**Arabidopsis thaliana H/ACA ribonucleoprotein complex subunit 2 (At4g22380) [AT4G22380]**

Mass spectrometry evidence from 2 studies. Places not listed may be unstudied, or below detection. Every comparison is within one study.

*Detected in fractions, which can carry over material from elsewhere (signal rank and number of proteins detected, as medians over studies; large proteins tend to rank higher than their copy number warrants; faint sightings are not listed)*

• shoot, thylakoids: no. 720 of 2600 (1 study)

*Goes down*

• Arabidopsis thaliana Col-0 plants | nitrogen starvation vs control with nitrogen | 6.9× (n=4)
• Arabidopsis thaliana plants | nitrogen starvation vs control with nitrogen, in atg5 knockout | 9.2× (n=4)
• Arabidopsis thaliana plants | nitrogen starvation vs control with nitrogen, in atg7 knockout | 9.9× (n=4)
• Arabidopsis thaliana plants | nitrogen starvation vs control with nitrogen, in atg8 nine-gene mutant | 4× (n=4)